LPS 22:4

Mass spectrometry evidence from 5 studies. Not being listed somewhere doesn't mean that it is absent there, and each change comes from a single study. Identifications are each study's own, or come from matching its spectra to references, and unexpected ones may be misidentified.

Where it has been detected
* hippocampus (Homo sapiens) — 1 study
* small intestine (Mus musculus) — 1 study
* cerebral cortex (Mus musculus) — 1 study
* liver (Mus musculus) — 1 study
* skeletal muscle (Mus musculus) — 1 study
* blood serum (Rattus norvegicus) — 1 study

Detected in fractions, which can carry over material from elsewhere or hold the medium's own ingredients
* frontal cortex, extracellular vesicles (Homo sapiens) — 1 study